## Mitochondrial chaperonin 60 (CPN60C) in Chlamydomonas reinhardtii [I2FKQ9]

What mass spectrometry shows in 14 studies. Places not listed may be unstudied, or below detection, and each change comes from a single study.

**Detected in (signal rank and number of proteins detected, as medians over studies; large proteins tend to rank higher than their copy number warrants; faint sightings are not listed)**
cultured cells [#250 of 1900 (10 studies, middle half 140 to 310)]

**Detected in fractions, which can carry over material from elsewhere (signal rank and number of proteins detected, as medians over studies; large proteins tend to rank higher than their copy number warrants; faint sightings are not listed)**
cultured cells, mitochondria [#10 of 600 (1 study)]
cultured cells, thylakoid membranes [#59 of 1300 (1 study)]
cultured cells, membranes [#110 of 1800 (1 study)]
cultured cells, thylakoids [#210 of 2200 (1 study)]

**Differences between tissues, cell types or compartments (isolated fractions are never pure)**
chloroplast membrane fractions from Chlamydomonas reinhardtii cells | low-density membrane vs thylakoid membrane | 5x higher (n=2)